# Synaptic plasma membrane proteome from control mouse cerebral cortex (1 to 187 of 1127)

Synaptic plasma membrane fractions were purified by density fractionation from the cerebral cortex of control mice, which carry floxed Nedd4-1 and Nedd4-2 alleles without Cre recombinase. These mice served as the reference for brain-specific double knockouts of the two HECT-type E3 ubiquitin ligases. Proteins were separated by gel, digested in-gel and quantified with isobaric iTRAQ labels.

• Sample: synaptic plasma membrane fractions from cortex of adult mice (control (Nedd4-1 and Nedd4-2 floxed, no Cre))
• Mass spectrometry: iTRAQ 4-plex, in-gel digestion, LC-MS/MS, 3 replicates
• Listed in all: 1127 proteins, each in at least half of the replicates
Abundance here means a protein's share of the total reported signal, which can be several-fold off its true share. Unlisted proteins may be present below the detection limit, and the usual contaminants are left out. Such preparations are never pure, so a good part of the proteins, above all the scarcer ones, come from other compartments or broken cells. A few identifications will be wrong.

symbol	protein name	share (ppm)	annotated in
Sptan1	Spectrin alpha chain, non-erythrocytic 1	26000	cytoplasm and cytoskeleton
Sptbn1	Spectrin beta chain, non-erythrocytic 1	23000	cytoplasm and cytoskeleton
Atp1a3	Sodium/potassium-transporting ATPase subunit alpha-3	20000	cell membrane
Plec	Plectin	16000	cytoplasm and cytoskeleton
Sptbn2	Spectrin beta chain	12000	
Stxbp1	Syntaxin-binding protein 1	10000	cytoplasm and cytosol
Atp2b2	Plasma membrane calcium-transporting ATPase 2	9200	cell membrane and apical cell membrane
Atp5f1a	ATP synthase F(1) complex subunit alpha, mitochondrial	8600	mitochondrion and cell membrane
Ank2	Ankyrin-2	8400	cytoplasm and cytoskeleton
Bsn	Protein bassoon	7900	cytoplasm and presynaptic active zone
Ncam1	Neural cell adhesion molecule 1	7600	cell membrane
Slc25a4	ADP/ATP translocase 1	7500	mitochondrion and membrane
Hk1	Hexokinase-1	6900	mitochondrion and cytoplasm
Hspa8	Heat shock cognate 71 kDa protein	6500	cytoplasm and melanosome
Atp1a2	Sodium/potassium-transporting ATPase subunit alpha-2	6500	membrane and cell membrane
Mdh2	Malate dehydrogenase, mitochondrial	6400	mitochondrion
Slc1a2	Excitatory amino acid transporter 2	6200	cell membrane
Atp1a1	Sodium/potassium-transporting ATPase subunit alpha-1	6200	cell membrane and basolateral cell membrane
Syt1	Synaptotagmin-1	6000	cytoplasmic vesicle and secretory vesicle membrane
Vdac1	Non-selective voltage-gated ion channel VDAC1	5600	mitochondrion and cell membrane
Cltc	Clathrin heavy chain 1	5600	cytoplasmic vesicle membrane and membrane
Myo5a	Unconventional myosin-Va	5600	
Dync1h1	Cytoplasmic dynein 1 heavy chain 1	5400	cytoplasm and cytoskeleton
Pclo	Protein piccolo	5100	presynaptic active zone
Atp1b1	Sodium/potassium-transporting ATPase subunit beta-1	5100	cell membrane and apical cell membrane
Slc25a12	Electrogenic aspartate/glutamate antiporter SLC25A12, mitochondrial	4900	mitochondrion
Nefm	Neurofilament medium polypeptide	4800	cytoplasm and cytoskeleton
Aco2	Aconitate hydratase, mitochondrial	4800	mitochondrion
Glud1	Glutamate dehydrogenase 1, mitochondrial	4800	mitochondrion and endoplasmic reticulum
Gpd2	Glycerol-3-phosphate dehydrogenase, mitochondrial	4700	mitochondrion
Camk2b	Calcium/calmodulin-dependent protein kinase type II subunit beta	4700	cytoplasm and cytoskeleton
Syn1	Synapsin-1	4700	synapse and Golgi
Atp5f1b	ATP synthase F(1) complex catalytic subunit beta, mitochondrial	4600	mitochondrion
Nsf	Vesicle-fusing ATPase	4500	cytoplasm
Slc12a5	Solute carrier family 12 member 5	4400	cell membrane and cell projection
Immt	MICOS complex subunit Mic60	4400	mitochondrion
Hspd1	60 kDa heat shock protein, mitochondrial	4300	mitochondrion
Tuba1a/Tuba3a	Tubulin alpha-1A chain	4300	cytoplasm and cytoskeleton
Stx1b	Syntaxin-1B	4200	membrane
Ap2a1	AP-2 complex subunit alpha-1	4100	cell membrane and membrane
Atp6v1a	V-type proton ATPase catalytic subunit A	4100	cytoplasm and cytosol
Atp2b1	Plasma membrane calcium-transporting ATPase 1	4100	cell membrane and basolateral cell membrane
Vdac2	Non-selective voltage-gated ion channel VDAC2	3900	mitochondrion and membrane
Atp6v0a1	V-type proton ATPase 116 kDa subunit a 1	3800	cytoplasmic vesicle and clathrin-coated vesicle membrane
Syngap1	Ras/Rap GTPase-activating protein SynGAP	3700	membrane and synapse
Atp5f1c	ATP synthase F(1) complex subunit gamma, mitochondrial	3600	mitochondrion
Hspa9	Stress-70 protein, mitochondrial	3600	mitochondrion and nucleus
Ap2b1	AP-2 complex subunit beta	3600	cell membrane and membrane
Uqcrc2	Cytochrome b-c1 complex subunit 2, mitochondrial	3600	mitochondrion
Tubb4b	Tubulin beta-4B chain	3500	cytoplasm and cytoskeleton
Gpm6a	Neuronal membrane glycoprotein M6-a	3500	cell membrane and cell projection
Camk2a	Calcium/calmodulin-dependent protein kinase type II subunit alpha	3400	cytoplasm and synapse
Mbp	Myelin basic protein	3400	myelin membrane and cytoplasm
Cnp	2',3'-cyclic-nucleotide 3'-phosphodiesterase	3400	membrane and melanosome
Plp1	Myelin proteolipid protein	3300	cell membrane and myelin membrane
Slc3a2	Amino acid transporter heavy chain SLC3A2	3300	apical cell membrane and cell membrane
Gria2	Glutamate receptor 2	3300	cell membrane and postsynaptic cell membrane
Tomm70	Mitochondrial import receptor subunit TOM70	3300	mitochondrion
Gnao1	Guanine nucleotide-binding protein G(o) subunit alpha	3300	cell membrane and membrane
Dlat	Dihydrolipoyllysine-residue acetyltransferase component of pyruvate dehydrogenase complex, mitochondrial	3300	mitochondrion
Atp2a2	Sarcoplasmic/endoplasmic reticulum calcium ATPase 2	3200	endoplasmic reticulum and sarcoplasmic reticulum membrane
Dpysl2	Dihydropyrimidinase-related protein 2	3200	cytoplasm and cytosol
Ina	Alpha-internexin	3200	
Dnm1	Dynamin-1	3200	cell membrane and membrane
Ndufs1	NADH-ubiquinone oxidoreductase 75 kDa subunit, mitochondrial	3200	mitochondrion
Septin7	Septin-7	3200	cytoplasm and chromosome
Sucla2	Succinate--CoA ligase [ADP-forming] subunit beta, mitochondrial	3100	mitochondrion
Cs	Citrate synthase, mitochondrial	3100	mitochondrion
Cntn1	Contactin-1	3100	cell membrane
Atp5pb	ATP synthase peripheral stalk subunit b, mitochondrial	3100	mitochondrion
Slc25a3	Solute carrier family 25 member 3	3100	mitochondrion
Nefl	Neurofilament light polypeptide	3000	cell projection and axon
Macf1	Microtubule-actin cross-linking factor 1, isoforms 1/2/3/4	3000	cytoplasm and cytoskeleton
Snap25	Synaptosomal-associated protein 25	3000	cytoplasm and perinuclear region
Sdha	Succinate dehydrogenase [ubiquinone] flavoprotein subunit, mitochondrial	2900	mitochondrion
Rab3a	Ras-related protein Rab-3A	2900	cytoplasm and cytosol
Gls	Glutaminase kidney isoform, mitochondrial	2900	mitochondrion and cytoplasm
Hspa5	Endoplasmic reticulum chaperone BiP	2900	endoplasmic reticulum and melanosome
Nptn	Neuroplastin	2900	cell membrane and postsynaptic density
Rab1a	Ras-related protein Rab-1A	2800	Golgi and endoplasmic reticulum
Ogdh	2-oxoglutarate dehydrogenase complex component E1	2800	mitochondrion and nucleus
Actn1	Alpha-actinin-1	2800	cytoplasm and cytoskeleton
Myh10	Myosin-10	2800	cell projection and lamellipodium
Gprin1	G protein-regulated inducer of neurite outgrowth 1	2700	cell membrane and cell projection
Phb2	Prohibitin-2	2700	mitochondrion and cytoplasm
Gapdh	Glyceraldehyde-3-phosphate dehydrogenase	2600	cytoplasm and cytosol
Got2	Aspartate aminotransferase, mitochondrial	2600	mitochondrion and cell membrane
Atp2b4	Plasma membrane calcium-transporting ATPase 4	2600	membrane and cell projection
Phb1	Prohibitin 1	2500	mitochondrion and nucleus
Eef1a2	Elongation factor 1-alpha 2	2500	endoplasmic reticulum
Uqcrc1	Cytochrome b-c1 complex subunit 1, mitochondrial	2500	mitochondrion
Syn2	Synapsin-2	2500	synapse
Pc	Pyruvate carboxylase, mitochondrial	2400	mitochondrion
Slc6a11	Sodium- and chloride-dependent GABA transporter 3	2400	cell membrane
Gnb1	Guanine nucleotide-binding protein G(I)/G(S)/G(T) subunit beta-1	2400	
Abat	4-aminobutyrate aminotransferase, mitochondrial	2400	mitochondrion
Pdhb	Pyruvate dehydrogenase E1 component subunit beta, mitochondrial	2400	mitochondrion
Ap2a2	AP-2 complex subunit alpha-2	2300	cell membrane and membrane
Ppp3ca	Protein phosphatase 3 catalytic subunit alpha	2300	cytoplasm and cell membrane
Gstm1	Glutathione S-transferase Mu 1	2300	cytoplasm
Atp5po	ATP synthase peripheral stalk subunit OSCP, mitochondrial	2300	mitochondrion
Ndufv1	NADH dehydrogenase [ubiquinone] flavoprotein 1, mitochondrial	2300	mitochondrion
Pkm	Pyruvate kinase PKM	2200	cytoplasm and nucleus
Idh3a	Isocitrate dehydrogenase [NAD] subunit alpha, mitochondrial	2200	mitochondrion
Hsp90ab1	Heat shock protein HSP 90-beta	2200	cytoplasm and melanosome
Slc4a4	Electrogenic sodium bicarbonate cotransporter 1	2200	basolateral cell membrane and cell membrane
Dld	Dihydrolipoyl dehydrogenase, mitochondrial	2200	mitochondrion and nucleus
Eno1	Alpha-enolase	2200	cytoplasm and cell membrane
Ap2m1	AP-2 complex subunit mu	2100	cell membrane and membrane
Slc25a22	Mitochondrial glutamate carrier 1	2100	mitochondrion
Sfxn5	Sideroflexin-5	2100	mitochondrion
Sod2	Superoxide dismutase [Mn], mitochondrial	2100	mitochondrion
Ctnna2	Catenin alpha-2	2100	cell membrane and cytoplasm
Oxct1	Succinyl-CoA:3-ketoacid coenzyme A transferase 1, mitochondrial	2100	mitochondrion
Aldh5a1	Succinate-semialdehyde dehydrogenase, mitochondrial	2100	mitochondrion
Cox4i1	Cytochrome c oxidase subunit 4 isoform 1, mitochondrial	2100	mitochondrion
Slc25a5	ADP/ATP translocase 2	2000	mitochondrion and membrane
Srcin1	SRC kinase signaling inhibitor 1	2000	cytoplasm and cytoskeleton
Vdac3	Non-selective voltage-gated ion channel VDAC3	2000	mitochondrion and membrane
Syp	Synaptophysin	2000	cytoplasmic vesicle and secretory vesicle
Dpp6	A-type potassium channel modulatory protein DPP6	2000	cell membrane
Ubc/Ubb/Rps27a	Polyubiquitin-C	2000	cytoplasm and nucleus
Ndufa10	NADH dehydrogenase [ubiquinone] 1 alpha subcomplex subunit 10, mitochondrial	1900	mitochondrion
L1cam	Neural cell adhesion molecule L1	1900	cell membrane and cell projection
Rab7a	Ras-related protein Rab-7a	1800	cytoplasmic vesicle and phagosome membrane
Pygb	Glycogen phosphorylase, brain form	1800	
Calr	Calreticulin	1800	endoplasmic reticulum and cytoplasm
Slc1a3	Excitatory amino acid transporter 1	1800	cell membrane
Snap91	Clathrin coat assembly protein AP180	1800	cell membrane and membrane
Nfasc	Neurofascin	1800	cell membrane
Hspe1	10 kDa heat shock protein, mitochondrial	1800	mitochondrion
Baiap2	BAR/IMD domain-containing adapter protein 2	1800	cytoplasm and membrane
Basp1	Brain acid soluble protein 1	1800	cell membrane and cell projection
Sv2a	Synaptic vesicle glycoprotein 2A	1800	presynapse and cytoplasmic vesicle
Stx1a	Syntaxin-1A	1700	cytoplasmic vesicle and secretory vesicle
Ppia	Peptidyl-prolyl cis-trans isomerase A	1700	cytoplasm and secreted
Uqcrfs1	Cytochrome b-c1 complex subunit Rieske, mitochondrial	1700	mitochondrion
Fh	Fumarate hydratase, mitochondrial	1700	mitochondrion and cytoplasm
Rac1/Rac2	Ras-related C3 botulinum toxin substrate 1	1700	cell membrane and melanosome
Bdh1	D-beta-hydroxybutyrate dehydrogenase, mitochondrial	1700	mitochondrion
Icam5	Intercellular adhesion molecule 5	1700	membrane
Atp1b2	Sodium/potassium-transporting ATPase subunit beta-2	1700	cell membrane
Sv2b	Synaptic vesicle glycoprotein 2B	1700	cytoplasmic vesicle and secretory vesicle
Ldhb	L-lactate dehydrogenase B chain	1700	cytoplasm and mitochondrion
Rab6b	Ras-related protein Rab-6B	1700	Golgi and endoplasmic reticulum
Map2	Microtubule-associated protein 2	1700	cytoplasm and cytoskeleton
Atp6v0d1	V-type proton ATPase subunit d 1	1700	membrane and lysosome
Aldoa	Fructose-bisphosphate aldolase A	1700	cytoplasm and myofibril
Ctnnb1	Catenin beta-1	1600	cytoplasm and nucleus
Pdia3	Protein disulfide-isomerase A3	1600	endoplasmic reticulum and melanosome
Ppp2r1a	Serine/threonine-protein phosphatase 2A 65 kDa regulatory subunit A alpha isoform	1600	cytoplasm and nucleus
Epb41l3	Band 4.1-like protein 3	1600	cytoplasm and cytoskeleton
Tpi1	Triosephosphate isomerase	1600	cytoplasm
Opa1	Dynamin-like GTPase OPA1, mitochondrial	1600	mitochondrion
Ntm	Neurotrimin	1600	cell membrane
Map6	Microtubule-associated protein 6	1600	cytoplasm and cytoskeleton
Mdh1	Malate dehydrogenase, cytoplasmic	1500	cytoplasm and cytosol
Ndufa5	NADH dehydrogenase [ubiquinone] 1 alpha subcomplex subunit 5	1500	mitochondrion
Ncam2	Neural cell adhesion molecule 2	1500	cell membrane
Plxna4	Plexin-A4	1500	cell membrane
Atp5pd	ATP synthase peripheral stalk subunit d, mitochondrial	1500	mitochondrion
Gnai2	Guanine nucleotide-binding protein G(i) subunit alpha-2	1500	cytoplasm and cytoskeleton
Shank3	SH3 and multiple ankyrin repeat domains protein 3	1500	cytoplasm and synapse
Atp6v1b2	V-type proton ATPase subunit B, brain isoform	1500	apical cell membrane and melanosome
Uqcrb	Cytochrome b-c1 complex subunit 7	1500	mitochondrion
Dlg4	Disks large homolog 4	1500	cell membrane and postsynaptic density
Gap43	Neuromodulin	1500	cell membrane and cell projection
Prdx6	Peroxiredoxin-6	1500	cytoplasm and lysosome
Rab2a	Ras-related protein Rab-2A	1500	endoplasmic reticulum and melanosome
Ndufs2	NADH dehydrogenase [ubiquinone] iron-sulfur protein 2, mitochondrial	1500	mitochondrion
Ndufa4	Cytochrome c oxidase subunit NDUFA4	1400	mitochondrion
Map1a	Microtubule-associated protein 1A	1400	cytoplasm and cytoskeleton
Sfxn3	Sideroflexin-3	1400	mitochondrion
Ogdhl	2-oxoglutarate dehydrogenase-like, mitochondrial	1400	
Cacna2d1	Voltage-dependent calcium channel subunit alpha-2/delta-1	1400	membrane and cell membrane
Rtn1	Reticulon-1	1400	endoplasmic reticulum and Golgi
Rab11b/Rab11a	Ras-related protein Rab-11B	1400	recycling endosome membrane and cytoplasmic vesicle
Aldh6a1	Methylmalonate-semialdehyde/malonate-semialdehyde dehydrogenase [acylating], mitochondrial	1400	mitochondrion
Vsnl1	Visinin-like protein 1	1400	
Ndufa7	NADH dehydrogenase [ubiquinone] 1 alpha subcomplex subunit 7	1400	mitochondrion
Tufm	Elongation factor Tu, mitochondrial	1400	mitochondrion
Erc2	ERC protein 2	1400	cytoplasm and synapse
Omg	Oligodendrocyte-myelin glycoprotein	1400	cell membrane
Cycs	Cytochrome c, somatic	1400	mitochondrion
Synpo	Synaptopodin	1400	cytoplasm and cytoskeleton
Ndufb5	NADH dehydrogenase [ubiquinone] 1 beta subcomplex subunit 5, mitochondrial	1400	mitochondrion
Idh3b	Isocitrate dehydrogenase [NAD] subunit, mitochondrial	1400	

Membrane-skeleton spectrins and the neuronal sodium pump subunit Atp1a3 lead the list. Presynaptic machinery follows, including Munc18-1 (Stxbp1), synaptotagmin-1 and the active-zone scaffolds bassoon and piccolo, along with the astrocytic glutamate transporter EAAT2 (Slc1a2) and the glial pump subunit Atp1a2. Mitochondrial proteins such as ATP synthase subunits, the ADP/ATP translocase and VDACs also rank high, so this synaptic membrane preparation carries a substantial mitochondrial component. Values are each protein's share of the summed signal, not absolute amounts. The replicates are labelling repeats of pooled material, not separate animals.